== Drosophila melanogaster Dmel\CG5087 – CG5087, isoform B ==

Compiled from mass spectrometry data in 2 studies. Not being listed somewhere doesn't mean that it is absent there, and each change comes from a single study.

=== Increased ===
POLγ exonuclease-deficient mtDNA mutator vs tamas wild-type control, in fat body of third instar Drosophila melanogaster larvae: 3.3-fold (n=4)

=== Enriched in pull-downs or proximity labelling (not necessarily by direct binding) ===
Golgi Mgat2-TurboID vs cytosolic V5-TurboID labeling, in NeutrAvidin pull-downs of biotinylated proteins from fat body of Drosophila melanogaster larvae 6 h after wing imaginal disc ablation: 6.1-fold (n=3)
ER BirA*G3-ER vs cytosolic V5-TurboID labeling, in NeutrAvidin pull-downs of biotinylated proteins from fat body of Drosophila melanogaster larvae 6 h after wing imaginal disc ablation: 11-fold (n=3)